## Rattus norvegicus Dmx-like 2 (Dmxl2) [F1M3W5]

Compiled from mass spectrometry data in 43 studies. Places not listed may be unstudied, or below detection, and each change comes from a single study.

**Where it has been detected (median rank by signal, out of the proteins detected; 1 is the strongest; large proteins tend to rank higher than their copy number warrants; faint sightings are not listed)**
neurointermediate lobe of pituitary [no. 110 of 7400 (2 studies, 88 to 130)]
medial amygdala [no. 160 of 4500 (1 study)]
medial prefrontal cortex [no. 180 of 4500 (1 study)]
frontal cortex [no. 220 of 5800 (2 studies, 60 to 390)]
neocortex [no. 220 of 3300 (1 study)]
hippocampus [no. 240 of 4200 (10 studies, middle half 120 to 340)]
nucleus accumbens [no. 640 of 5900 (2 studies, 220 to 1100)]
cerebellum molecular layer [no. 640 of 5100 (1 study)]
cerebral cortex [no. 580 of 3900 (1 study)]
trigeminal ganglion [no. 800 of 4800 (1 study)]
visual cortex [no. 500 of 1900 (1 study)]
brain [no. 710 of 3300 (5 studies, 180 to 1500)]
cortical neurons [no. 880 of 4700 (1 study)]
cerebellar white matter [no. 950 of 4900 (1 study)]
spinal cord [no. 1200 of 6700 (2 studies, 610 to 1800)]
spinal dorsal horn [no. 760 of 1700 (1 study)]
cultured neuronal cells [no. 2100 of 6300 (1 study)]
PC12 cells [no. 1700 of 3900 (1 study)]
primitive heart tube [no. 2800 of 7100 (1 study)]
kidney [no. 3300 of 7300 (3 studies, 2400 to 3500)]
NR8383 cells [no. 3000 of 6000 (1 study)]
kidney tubules [no. 3500 of 5900 (1 study)]
testis [no. 3600 of 5600 (1 study)]
INS-1E cells [no. 5800 of 10000 (1 study)]

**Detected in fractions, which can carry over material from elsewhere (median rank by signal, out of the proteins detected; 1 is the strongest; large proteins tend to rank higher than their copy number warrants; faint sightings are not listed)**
frontal cortex, synaptosomes [no. 58 of 6700 (1 study)]
hippocampus, synaptoneurosomes [no. 79 of 3800 (1 study)]
brain, synaptic vesicles [no. 150 of 2300 (2 studies, 100 to 190)]
forebrain, postsynaptic density lattice [no. 70 of 360 (1 study)]
striatum, membranes [no. 190 of 2400 (1 study)]

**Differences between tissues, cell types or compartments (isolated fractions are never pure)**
Rattus norvegicus brain; synaptic vesicle fraction vs synaptosome fraction: 3.3x higher (n=3)
Rattus norvegicus; brain vs liver: quantified only in brain (n=3)

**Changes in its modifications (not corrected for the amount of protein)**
S1142 and/or S1145 phosphorylation (F1M3W5): differentiated rat L6 myotubes; aripiprazole vs untreated: 1.9x higher (n=4)
S1405 phosphorylation (F1M3W5): differentiated rat L6 myotubes; thapsigargin vs untreated: 2.8x higher (n=4)
S2397 phosphorylation (F1M3W5): differentiated rat L6 myotubes; hyperosmotic stress vs untreated: 2.5x higher (n=3)
S931 phosphorylation (F1M3W5): differentiated rat L6 myotubes; DNP vs untreated: quantified only in DNP (n=4)
S931 phosphorylation (F1M3W5): differentiated rat L6 myotubes; aripiprazole vs untreated: quantified only in aripiprazole (n=4)
S932 phosphorylation (F1M3W5): differentiated rat L6 myotubes; aripiprazole vs untreated: quantified only in aripiprazole (n=4)
S934 phosphorylation (F1M3W5): differentiated rat L6 myotubes; DNP vs untreated: quantified only in DNP (n=4)
S934 phosphorylation (F1M3W5): differentiated rat L6 myotubes; aripiprazole vs untreated: quantified only in aripiprazole (n=4)
S937 phosphorylation (F1M3W5): differentiated rat L6 myotubes; DNP vs untreated: quantified only in DNP (n=4)
S937 phosphorylation (F1M3W5): differentiated rat L6 myotubes; aripiprazole vs untreated: quantified only in aripiprazole (n=4)